# sdrC – Serine-aspartate repeat-containing protein C, Staphylococcus aureus [Q2G0L5]

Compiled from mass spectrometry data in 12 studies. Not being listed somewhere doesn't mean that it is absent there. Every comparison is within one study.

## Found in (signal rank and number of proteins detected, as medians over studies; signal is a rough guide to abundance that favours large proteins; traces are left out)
cultured cells [rank 490 of 1500 (8 studies, middle half 370 to 710)]

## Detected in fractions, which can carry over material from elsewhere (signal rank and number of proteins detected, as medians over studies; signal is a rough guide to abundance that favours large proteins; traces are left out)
cultured cells, culture medium [rank 46 of 550 (2 studies, 33 to 58)]
cultured cells, cell surface [rank 90 of 750 (1 study)]

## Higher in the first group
stationary phase vs exponential phase [Staphylococcus aureus NCTC8325 cultures in Mueller-Hinton broth]: 8.6x (n=4)
crizotinib (0.5x MIC, 1 h) vs untreated [S. aureus Newman cultured in TSB]: 1.5x (n=3)
6 µM L15 (5 h) vs DMSO [Staphylococcus aureus USA300 Lac (JE2) cells]: 3.1x (n=4)
6 h vs 3 h of growth [secreted proteins from Staphylococcus aureus USA300 LAC cultures grown in TSB]: 1.7x (n=4)
growth in milk vs growth on bovine serum [Staphylococcus aureus JE2 (MRSA) cultures grown on agar]: 4.4x (n=5)

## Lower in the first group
crizotinib (0.5x MIC, 2 h) vs untreated [S. aureus Newman cultured in TSB]: 2x (n=3)
A549 cell infection environment vs TSB medium [ciprofloxacin-resistant Staphylococcus aureus (strain NCTC 8325 background)]: 1.7x (n=3)
A549 cell infection environment vs TSB medium [ciprofloxacin-sensitive Staphylococcus aureus (strain NCTC 8325 background)]: 1.7x (n=3)
3.13 µM I16 vs DMSO, exponential phase [Staphylococcus aureus NCTC 8325 cultures in exponential growth phase]: 1.6x (n=3)
3.13 µM I16 vs DMSO, stationary phase [Staphylococcus aureus NCTC 8325 cultures in stationary growth phase]: 2.9x (n=3)
16 h vs 3 h of growth [secreted proteins from Staphylococcus aureus USA300 LAC cultures grown in TSB]: 2.1x (n=4)
SS1045B (0.5 uM, 18 h) vs DMSO vehicle [culture supernatant (secretome) of methicillin-resistant Staphylococcus aureus MRSA-1369 grown in chemically defined medium]: 1.7x (n=3)
cefazolin (16 µg/mL) vs untreated [Staphylococcus aureus USA300 JE2 cultures in BHI broth]: 1.8x (n=3)
growth on bovine serum vs growth on BHI [Staphylococcus aureus JE2 (MRSA) cultures grown on agar]: 11x (n=5)
growth in milk vs growth on BHI [Staphylococcus aureus JE2 (MRSA) cultures grown on agar]: 2.2x (n=5)